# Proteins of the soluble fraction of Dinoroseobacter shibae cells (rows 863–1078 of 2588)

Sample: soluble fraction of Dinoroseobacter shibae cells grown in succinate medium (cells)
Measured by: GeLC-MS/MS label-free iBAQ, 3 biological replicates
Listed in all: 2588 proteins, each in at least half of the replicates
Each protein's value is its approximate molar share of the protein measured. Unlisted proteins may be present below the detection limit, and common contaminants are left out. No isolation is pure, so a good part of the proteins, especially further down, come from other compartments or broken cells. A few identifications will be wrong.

| id | description | abundance (ppm) |
| --- | --- | --- |
| Dshi_0157 | cob(I)alamin adenosyltransferase[Dinoroseobacter shibae DFL-12 DSM 16493] | 210 |
| Dshi_1684 | glucose-6-phosphate 1-dehydrogenase[Dinoroseobacter shibae DFL-12 DSM 16493] | 210 |
| Dshi_3788 | heavy metal transport/detoxification protein[Dinoroseobacter shibae DFL-12 DSM 16493] | 210 |
| Dshi_0652 | Polyketide cyclase/dehydrase | 210 |
| Dshi_3123 | Uncharacterized protein conserved in bacteria | 200 |
| Dshi_1723 | 2-deoxycytidine 5-triphosphate deaminase[Dinoroseobacter shibae DFL-12 DSM 16493] | 200 |
| Dshi_2267 | Putative Flp pilus-assembly TadG-like N-terminal domain-containing protein | 200 |
| Dshi_1529 | guanylate kinase[Dinoroseobacter shibae DFL-12 DSM 16493] | 200 |
| Dshi_1688 | putative phospholipase / carboxylesterase[Dinoroseobacter shibae DFL-12 DSM 16493] | 200 |
| Dshi_0074 | acetyl-CoA acetyltransferase[Dinoroseobacter shibae DFL-12 DSM 16493] | 200 |
| Dshi_3475 | protein of unknown function DUF849[Dinoroseobacter shibae DFL-12 DSM 16493] | 200 |
| Dshi_2634 | Uncharacterized protein | 200 |
| Dshi_2755 | flavin reductase domain protein[Dinoroseobacter shibae DFL-12 DSM 16493] | 200 |
| Dshi_1413 | extracellular solute-binding protein family 1[Dinoroseobacter shibae DFL-12 DSM 16493] | 200 |
| Dshi_2351 | XdhC/CoxI family protein | 200 |
| Dshi_0897 | virulence protein SrfB[Dinoroseobacter shibae DFL-12 DSM 16493] | 200 |
| Dshi_2029 | HTH-type transcriptional repressor[Dinoroseobacter shibae DFL-12 DSM 16493] | 200 |
| Dshi_3412 | protein of unknown function DUF55[Dinoroseobacter shibae DFL-12 DSM 16493] | 200 |
| Dshi_2721 | putative metallopeptidase[Dinoroseobacter shibae DFL-12 DSM 16493] | 200 |
| Dshi_0038 | two component transcriptional regulator[Dinoroseobacter shibae DFL-12 DSM 16493] | 200 |
| Dshi_0221 | DNA topoisomerase IV, A subunit[Dinoroseobacter shibae DFL-12 DSM 16493] | 200 |
| Dshi_0650 | DNA polymerase III[Dinoroseobacter shibae DFL-12 DSM 16493] | 200 |
| truB | tRNA pseudouridine synthase B | 200 |
| Dshi_3291 | NAD-dependent epimerase/dehydratase domain-containing protein | 200 |
| Dshi_0065 | DUF2125 domain-containing protein | 200 |
| rppH | RNA pyrophosphohydrolase | 190 |
| Dshi_0004 | AMP nucleosidase | 190 |
| Dshi_3270 | HTH crp-type domain-containing protein | 190 |
| accD | Acetyl-coenzyme A carboxylase carboxyl transferase subunit beta | 190 |
| Dshi_3244 | putative transglutaminase-like superfamily[Dinoroseobacter shibae DFL-12 DSM 16493] | 190 |
| fmt | Methionyl-tRNA formyltransferase | 190 |
| Dshi_1120 | ATPase | 190 |
| Dshi_0145 | amino-acid aminotransferase[Dinoroseobacter shibae DFL-12 DSM 16493] | 190 |
| Dshi_1894 | putative response regulator receiver protein[Dinoroseobacter shibae DFL-12 DSM 16493] | 190 |
| Dshi_3402 | neutral zinc metallopeptidase[Dinoroseobacter shibae DFL-12 DSM 16493] | 190 |
| Dshi_4154 | beta-lactamase domain protein[Dinoroseobacter shibae DFL-12 DSM 16493] | 190 |
| Dshi_2278 | dimethyl sulfoxide reductase precursor[Dinoroseobacter shibae DFL-12 DSM 16493] | 190 |
| Dshi_1817 | pirin-like protein[Dinoroseobacter shibae DFL-12 DSM 16493] | 190 |
| Dshi_3382 | protein of unknown function DUF490[Dinoroseobacter shibae DFL-12 DSM 16493] | 190 |
| Dshi_1069 | Fe-S metabolism associated SufE[Dinoroseobacter shibae DFL-12 DSM 16493] | 190 |
| Dshi_0326 | GTP-binding protein[Dinoroseobacter shibae DFL-12 DSM 16493] | 190 |
| glmU | Bifunctional protein GlmU | 190 |
| Dshi_2098 | putative outer membrane protein tolC[Dinoroseobacter shibae DFL-12 DSM 16493] | 190 |
| Dshi_1812 | DUF924 domain-containing protein | 190 |
| Dshi_2413 | DNA repair protein[Dinoroseobacter shibae DFL-12 DSM 16493] | 190 |
| Dshi_1330 | biotin--acetyl-CoA-carboxylase ligase[Dinoroseobacter shibae DFL-12 DSM 16493] | 190 |
| Dshi_3347 | nicotinamidase[Dinoroseobacter shibae DFL-12 DSM 16493] | 190 |
| Dshi_1963 | putative modular PKS system[Dinoroseobacter shibae DFL-12 DSM 16493] | 190 |
| Dshi_2981 | putative molydopterin binding oxidoreductase[Dinoroseobacter shibae DFL-12 DSM 16493] | 190 |
| Dshi_1113 | Tol-Pal system YbgF[Dinoroseobacter shibae DFL-12 DSM 16493] | 190 |
| Dshi_3020 | succinyl-diaminopimelate desuccinylase[Dinoroseobacter shibae DFL-12 DSM 16493] | 180 |
| Dshi_3387 | Type II secretory pathway[Dinoroseobacter shibae DFL-12 DSM 16493] | 180 |
| Dshi_2983 | Enoyl reductase (ER) domain-containing protein | 180 |
| Dshi_1892 | Uncharacterized protein | 180 |
| hisB | Imidazoleglycerol-phosphate dehydratase | 180 |
| Dshi_1918 | putative modification methylase[Dinoroseobacter shibae DFL-12 DSM 16493] | 180 |
| Dshi_0863 | transcriptional regulator[Dinoroseobacter shibae DFL-12 DSM 16493] | 180 |
| Dshi_4213 | partitioning protein ParA[Dinoroseobacter shibae DFL-12 DSM 16493] | 180 |
| Dshi_0042 | alanine racemase domain protein[Dinoroseobacter shibae DFL-12 DSM 16493] | 180 |
| ligA | DNA ligase | 180 |
| Dshi_1222 | short-chain dehydrogenase/reductase SDR[Dinoroseobacter shibae DFL-12 DSM 16493] | 180 |
| Dshi_1647 | 2,4-dihydroxyhept-2-ene-1,7-dioic acid aldolase[Dinoroseobacter shibae DFL-12 DSM 16493] | 180 |
| Dshi_0105 | HTH OST-type domain-containing protein | 180 |
| Dshi_0465 | two component transcriptional regulator[Dinoroseobacter shibae DFL-12 DSM 16493] | 180 |
| Dshi_1622 | putative hemolysin precursor[Dinoroseobacter shibae DFL-12 DSM 16493] | 180 |
| Dshi_3094 | dihydroorotase[Dinoroseobacter shibae DFL-12 DSM 16493] | 180 |
| Dshi_2954 | Class II Histidinyl-tRNA synthetase (HisRS)-like catalytic core domain-containing protein | 180 |
| Dshi_1802 | molybdopterin biosynthesis protein[Dinoroseobacter shibae DFL-12 DSM 16493] | 180 |
| Dshi_2849 | short-chain dehydrogenase/reductase[Dinoroseobacter shibae DFL-12 DSM 16493] | 180 |
| Dshi_1203 | BolA family protein[Dinoroseobacter shibae DFL-12 DSM 16493] | 180 |
| Dshi_1886 | putative Exodeoxyribonuclease III[Dinoroseobacter shibae DFL-12 DSM 16493] | 180 |
| Dshi_1864 | putative membrane-bound lytic murein[Dinoroseobacter shibae DFL-12 DSM 16493] | 180 |
| Dshi_2410 | trans-sulfuration enzyme family protein[Dinoroseobacter shibae DFL-12 DSM 16493] | 180 |
| Dshi_2861 | succinate dehydrogenase[Dinoroseobacter shibae DFL-12 DSM 16493] | 180 |
| Dshi_2574 | CoA-binding domain-containing protein | 180 |
| Dshi_2385 | Zinc finger DksA/TraR C4-type domain-containing protein | 180 |
| Dshi_1845 | putative flagellar motor switch protein fliG[Dinoroseobacter shibae DFL-12 DSM 16493] | 180 |
| Dshi_2333 | Stringent starvation protein B | 180 |
| Dshi_2796 | heat shock protein[Dinoroseobacter shibae DFL-12 DSM 16493] | 180 |
| Dshi_2933 | ATP synhtase epsilon chain[Dinoroseobacter shibae DFL-12 DSM 16493] | 180 |
| Dshi_3544 | aerobic magnesium-protoporphyrin IX monomethyl[Dinoroseobacter shibae DFL-12 DSM 16493] | 180 |
| queA | S-adenosylmethionine:tRNA ribosyltransferase-isomerase | 180 |
| Dshi_1567 | putative protein Hfq[Dinoroseobacter shibae DFL-12 DSM 16493] | 180 |
| Dshi_3523 | reaction center protein L chain[Dinoroseobacter shibae DFL-12 DSM 16493] | 170 |
| Dshi_1106 | Uncharacterized protein | 170 |
| Dshi_3862 | Heparinase II/III-like C-terminal domain-containing protein | 170 |
| Dshi_2199 | aspartate/glutamate racemase family protein[Dinoroseobacter shibae DFL-12 DSM 16493] | 170 |
| Dshi_2129 | putative DNA repair protein RadA[Dinoroseobacter shibae DFL-12 DSM 16493] | 170 |
| Dshi_1445 | UspA domain protein[Dinoroseobacter shibae DFL-12 DSM 16493] | 170 |
| Dshi_0253 | putative Acyl-CoA synthetases[Dinoroseobacter shibae DFL-12 DSM 16493] | 170 |
| Dshi_1463 | GCN5-related N-acetyltransferase[Dinoroseobacter shibae DFL-12 DSM 16493] | 170 |
| Dshi_1497 | 1-deoxy-D-xylulose 5-phosphate reductoisomerase[Dinoroseobacter shibae DFL-12 DSM 16493] | 170 |
| Dshi_2660 | putative carbon monoxide dehydrogenase[Dinoroseobacter shibae DFL-12 DSM 16493] | 170 |
| Dshi_0936 | sulfatase[Dinoroseobacter shibae DFL-12 DSM 16493] | 170 |
| Dshi_3266 | flagellar motor switch protein FliN[Dinoroseobacter shibae DFL-12 DSM 16493] | 170 |
| Dshi_1002 | cystathionine gamma-synthase[Dinoroseobacter shibae DFL-12 DSM 16493] | 170 |
| Dshi_2143 | pirin like protein[Dinoroseobacter shibae DFL-12 DSM 16493] | 170 |
| Dshi_2976 | coenzyme A biosynthesis bifunctional protein[Dinoroseobacter shibae DFL-12 DSM 16493] | 170 |
| Dshi_0366 | RNA polymerase sigma-E factor[Dinoroseobacter shibae DFL-12 DSM 16493] | 170 |
| Dshi_1768 | KHG/KDPG aldolase[Dinoroseobacter shibae DFL-12 DSM 16493] | 170 |
| Dshi_0240 | glutathione S-transferase domain protein[Dinoroseobacter shibae DFL-12 DSM 16493] | 170 |
| Dshi_1107 | Pol-Pal system-associated acyl-CoA thioesterase[Dinoroseobacter shibae DFL-12 DSM 16493] | 170 |
| Dshi_2401 | pyruvate, phosphate dikinase[Dinoroseobacter shibae DFL-12 DSM 16493] | 170 |
| Dshi_3388 | polysaccharide chain length determinant protein[Dinoroseobacter shibae DFL-12 DSM 16493] | 170 |
| Dshi_3501 | spheroidene monooxygenase[Dinoroseobacter shibae DFL-12 DSM 16493] | 170 |
| Dshi_2228 | putative aminotransferase[Dinoroseobacter shibae DFL-12 DSM 16493] | 170 |
| Dshi_3839 | ferritin Dps family protein[Dinoroseobacter shibae DFL-12 DSM 16493] | 160 |
| Dshi_2444 | 4-hydroxythreonine-4-phosphate dehydrogenase[Dinoroseobacter shibae DFL-12 DSM 16493] | 160 |
| Dshi_2645 | pyrroline-5-carboxylate reductase[Dinoroseobacter shibae DFL-12 DSM 16493] | 160 |
| Dshi_1569 | Trk system potassium uptake protein[Dinoroseobacter shibae DFL-12 DSM 16493] | 160 |
| Dshi_1186 | 4-hydroxythreonine-4-phosphate dehydrogenase[Dinoroseobacter shibae DFL-12 DSM 16493] | 160 |
| Dshi_1169 | N-acetylmuramoyl-L-alanine amidase[Dinoroseobacter shibae DFL-12 DSM 16493] | 160 |
| Dshi_3279 | putative glutathione S-transferase family[Dinoroseobacter shibae DFL-12 DSM 16493] | 160 |
| Dshi_0365 | anti-ECFsigma factor[Dinoroseobacter shibae DFL-12 DSM 16493] | 160 |
| Dshi_2239 | short-chain dehydrogenase/reductase SDR[Dinoroseobacter shibae DFL-12 DSM 16493] | 160 |
| Dshi_0783 | helicase domain protein[Dinoroseobacter shibae DFL-12 DSM 16493] | 160 |
| Dshi_1057 | L-carnitine dehydratase/bile acid-inducible[Dinoroseobacter shibae DFL-12 DSM 16493] | 160 |
| Dshi_1685 | Radical SAM core domain-containing protein | 160 |
| Dshi_0888 | pyridoxal-5-phosphate-dependent protein beta[Dinoroseobacter shibae DFL-12 DSM 16493] | 160 |
| Dshi_2716 | Uncharacterized protein | 160 |
| Dshi_1513 | putative tRNA/rRNA methyltransferase[Dinoroseobacter shibae DFL-12 DSM 16493] | 160 |
| Dshi_0360 | DUF3035 domain-containing protein | 160 |
| Dshi_2727 | exodeoxyribonuclease 7 large subunit[Dinoroseobacter shibae DFL-12 DSM 16493] | 160 |
| era | GTPase Era | 160 |
| Dshi_3233 | NLP/P60 protein[Dinoroseobacter shibae DFL-12 DSM 16493] | 160 |
| Dshi_0967 | fumarylacetoacetate (FAA) hydrolase[Dinoroseobacter shibae DFL-12 DSM 16493] | 160 |
| Dshi_0136 | cytosolic glycerophosphoryl diester[Dinoroseobacter shibae DFL-12 DSM 16493] | 160 |
| rlmN | Dual-specificity RNA methyltransferase RlmN | 160 |
| Dshi_0141 | toluene tolerance family protein[Dinoroseobacter shibae DFL-12 DSM 16493] | 160 |
| Dshi_1446 | aminotransferase class-III[Dinoroseobacter shibae DFL-12 DSM 16493] | 160 |
| Dshi_2284 | Beta-lactamase-related domain-containing protein | 160 |
| Dshi_1369 | class II aldolase/adducin family protein[Dinoroseobacter shibae DFL-12 DSM 16493] | 150 |
| Dshi_3461 | endoribonuclease L-PSP[Dinoroseobacter shibae DFL-12 DSM 16493] | 150 |
| Dshi_2662 | Solute-binding protein family 3/N-terminal domain-containing protein | 150 |
| Dshi_2686 | universal stress protein[Dinoroseobacter shibae DFL-12 DSM 16493] | 150 |
| Dshi_4009 | transcriptional regulator[Dinoroseobacter shibae DFL-12 DSM 16493] | 150 |
| Dshi_0920 | hydrolase[Dinoroseobacter shibae DFL-12 DSM 16493] | 150 |
| Dshi_0763 | transcriptional regulator[Dinoroseobacter shibae DFL-12 DSM 16493] | 150 |
| Dshi_3557 | putative CBS domain and cyclic[Dinoroseobacter shibae DFL-12 DSM 16493] | 150 |
| Dshi_1503 | Phosphatidate cytidyltransferase | 150 |
| Dshi_0175 | precorrin-3B C17-methyltransferase[Dinoroseobacter shibae DFL-12 DSM 16493] | 150 |
| ispDF | Bifunctional enzyme IspD/IspF | 150 |
| Dshi_0613 | band 7 protein[Dinoroseobacter shibae DFL-12 DSM 16493] | 150 |
| Dshi_3408 | cytochrome c-type biogenesis protein CycH[Dinoroseobacter shibae DFL-12 DSM 16493] | 150 |
| trmFO | Methylenetetrahydrofolate--tRNA-(uracil-5-)-methyltransferase TrmFO | 150 |
| Dshi_3333 | UPF0246 protein Dshi_3333 | 150 |
| Dshi_1743 | N-acetyltransferase domain-containing protein | 150 |
| Dshi_2382 | Uncharacterized protein | 150 |
| Dshi_1655 | glucokinase[Dinoroseobacter shibae DFL-12 DSM 16493] | 150 |
| Dshi_2927 | riboflavin biosynthesis protein[Dinoroseobacter shibae DFL-12 DSM 16493] | 150 |
| Dshi_3084 | Sua5/YciO/YrdC/YwlC family protein[Dinoroseobacter shibae DFL-12 DSM 16493] | 150 |
| pyrB | Aspartate carbamoyltransferase catalytic subunit | 150 |
| Dshi_2644 | putative export-related chaperone[Dinoroseobacter shibae DFL-12 DSM 16493] | 150 |
| Dshi_0380 | high-affinity branched-chain amino acid[Dinoroseobacter shibae DFL-12 DSM 16493] | 150 |
| Dshi_1957 | Uncharacterized protein | 150 |
| Dshi_1514 | putative thiamine monophosphate synthase[Dinoroseobacter shibae DFL-12 DSM 16493] | 150 |
| Dshi_2007 | Nudix hydrolase domain-containing protein | 150 |
| Dshi_1716 | Outer membrane protein assembly factor BamE domain-containing protein | 150 |
| Dshi_1674 | Virulence factor domain-containing protein | 150 |
| Dshi_2773 | amidohydrolase[Dinoroseobacter shibae DFL-12 DSM 16493] | 150 |
| Dshi_3993 | Uncharacterized protein | 150 |
| Dshi_0222 | Lipoprotein | 150 |
| Dshi_1428 | glucose-methanol-choline oxidoreductase[Dinoroseobacter shibae DFL-12 DSM 16493] | 150 |
| Dshi_0931 | alcohol dehydrogenase GroES domain protein[Dinoroseobacter shibae DFL-12 DSM 16493] | 150 |
| Dshi_0039 | GTP cyclohydrolase II[Dinoroseobacter shibae DFL-12 DSM 16493] | 140 |
| Dshi_0166 | threonine-phosphate decarboxylase[Dinoroseobacter shibae DFL-12 DSM 16493] | 140 |
| Dshi_0830 | adenosine deaminase[Dinoroseobacter shibae DFL-12 DSM 16493] | 140 |
| Dshi_1014 | CBS domain containing protein[Dinoroseobacter shibae DFL-12 DSM 16493] | 140 |
| Dshi_2083 | Thioesterase domain-containing protein | 140 |
| Dshi_2987 | TIGR02300 family protein | 140 |
| Dshi_0980 | UPF0262 protein Dshi_0980 | 140 |
| Dshi_3711 | TRAP transporter - DctP subunit[Dinoroseobacter shibae DFL-12 DSM 16493] | 140 |
| Dshi_0112 | AFG1-family ATPase[Dinoroseobacter shibae DFL-12 DSM 16493] | 140 |
| Dshi_2582 | LAO/AO transport system kinase[Dinoroseobacter shibae DFL-12 DSM 16493] | 140 |
| Dshi_0998 | adenine deaminase[Dinoroseobacter shibae DFL-12 DSM 16493] | 140 |
| Dshi_1282 | formate dehydrogenase, alpha subunit[Dinoroseobacter shibae DFL-12 DSM 16493] | 140 |
| Dshi_1366 | aminotransferase class-III[Dinoroseobacter shibae DFL-12 DSM 16493] | 140 |
| mnmG | tRNA uridine 5-carboxymethylaminomethyl modification enzyme MnmG | 140 |
| Dshi_1976 | putative ribokinase[Dinoroseobacter shibae DFL-12 DSM 16493] | 140 |
| Dshi_2722 | DUF427 domain-containing protein | 140 |
| Dshi_3564 | mutator MutT protein[Dinoroseobacter shibae DFL-12 DSM 16493] | 140 |
| Dshi_0505 | formate dehydrogenase iron-sulfur subunit[Dinoroseobacter shibae DFL-12 DSM 16493] | 140 |
| Dshi_0018 | multicopper oxidase[Dinoroseobacter shibae DFL-12 DSM 16493] | 140 |
| Dshi_0199 | signal peptidase I[Dinoroseobacter shibae DFL-12 DSM 16493] | 140 |
| Dshi_1048 | enoyl-CoA hydratase/isomerase[Dinoroseobacter shibae DFL-12 DSM 16493] | 140 |
| Dshi_2367 | Uncharacterized protein | 140 |
| Dshi_3397 | TRAP transporter - DctP subunit[Dinoroseobacter shibae DFL-12 DSM 16493] | 140 |
| Dshi_1341 | ABC transporter related[Dinoroseobacter shibae DFL-12 DSM 16493] | 140 |
| Dshi_0796 | ornithine carbamoyltransferase[Dinoroseobacter shibae DFL-12 DSM 16493] | 140 |
| Dshi_1556 | putative ATP-dependent AMP-binding enzyme[Dinoroseobacter shibae DFL-12 DSM 16493] | 140 |
| Dshi_1609 | shikimate kinase[Dinoroseobacter shibae DFL-12 DSM 16493] | 130 |
| Dshi_3524 | reaction center protein M chain[Dinoroseobacter shibae DFL-12 DSM 16493] | 130 |
| Dshi_3445 | import inner membrane translocase[Dinoroseobacter shibae DFL-12 DSM 16493] | 130 |
| Dshi_2205 | Co-chaperone DjlA N-terminal domain-containing protein | 130 |
| Dshi_0737 | heat shock protein DnaJ domain protein[Dinoroseobacter shibae DFL-12 DSM 16493] | 130 |
| Dshi_2310 | ornithine cyclodeaminase[Dinoroseobacter shibae DFL-12 DSM 16493] | 130 |
| Dshi_1295 | HAD-superfamily hydrolase[Dinoroseobacter shibae DFL-12 DSM 16493] | 130 |
| Dshi_1520 | high-affinity branched-chain amino acid[Dinoroseobacter shibae DFL-12 DSM 16493] | 130 |
| Dshi_3044 | feruloyl esterase[Dinoroseobacter shibae DFL-12 DSM 16493] | 130 |
| Dshi_2702 | putative threonine dehydratase[Dinoroseobacter shibae DFL-12 DSM 16493] | 130 |
| Dshi_1955 | putative short-chain dehydrogenase[Dinoroseobacter shibae DFL-12 DSM 16493] | 130 |
| Dshi_2888 | putative alpha/beta hydrolase[Dinoroseobacter shibae DFL-12 DSM 16493] | 130 |
| mutS | DNA mismatch repair protein MutS | 130 |
| Dshi_3272 | Uncharacterized protein | 130 |
| Dshi_2763 | Hemolysin-type calcium-binding region | 130 |
| Dshi_3856 | partitioning protein ParB[Dinoroseobacter shibae DFL-12 DSM 16493] | 130 |
| Dshi_3708 | transcriptional regulator[Dinoroseobacter shibae DFL-12 DSM 16493] | 130 |
| Dshi_3274 | Uncharacterized protein | 130 |
| Dshi_1836 | Hedgehog/Intein (Hint) domain-containing protein | 130 |
| Dshi_0559 | protein of unknown function DUF1636[Dinoroseobacter shibae DFL-12 DSM 16493] | 130 |
| Dshi_3110 | cyclic nucleotide-binding protein[Dinoroseobacter shibae DFL-12 DSM 16493] | 130 |
| Dshi_2972 | PAS domain-containing protein | 130 |
| Dshi_0476 | quinoprotein glucose dehydrogenase[Dinoroseobacter shibae DFL-12 DSM 16493] | 130 |
| Dshi_2609 | RNA polymerase[Dinoroseobacter shibae DFL-12 DSM 16493] | 130 |
| Dshi_0884 | oligopeptide/dipeptide ABC transporter[Dinoroseobacter shibae DFL-12 DSM 16493] | 130 |
| Dshi_2595 | putative extracellular solute-binding protein[Dinoroseobacter shibae DFL-12 DSM 16493] | 130 |